Title: accD (Acetyl-coenzyme A carboxylase carboxyl transferase subunit beta), Flavobacterium johnsoniae

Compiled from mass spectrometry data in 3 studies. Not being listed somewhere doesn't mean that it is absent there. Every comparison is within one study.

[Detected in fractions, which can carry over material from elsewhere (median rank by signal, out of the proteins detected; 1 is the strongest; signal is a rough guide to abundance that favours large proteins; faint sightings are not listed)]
  cultured cells, membranes | no. 450 of 1700 (2 studies, 370 to 540)
  cultured cells, outer membrane | no. 540 of 1800 (1 study)
  cultured cells, soluble fraction | no. 650 of 2400 (1 study)